## LOC107049486 (N-terminal amino-acid N(alpha)-acetyltransferase NatA), Gallus gallus

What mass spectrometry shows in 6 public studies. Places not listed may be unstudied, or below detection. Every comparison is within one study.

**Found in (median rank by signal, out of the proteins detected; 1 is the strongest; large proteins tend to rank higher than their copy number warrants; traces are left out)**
  DT40 cells; #810 of 5100 (2 studies, 620 to 1000)
  chondrogenic micromass culture; #1100 of 5900 (1 study)
  brain; #2100 of 6300 (1 study)
  liver; #2000 of 5300 (1 study)
  bursa of Fabricius (Gallus gallus with Reticuloendotheliosis virus); #2000 of 5600 (1 study)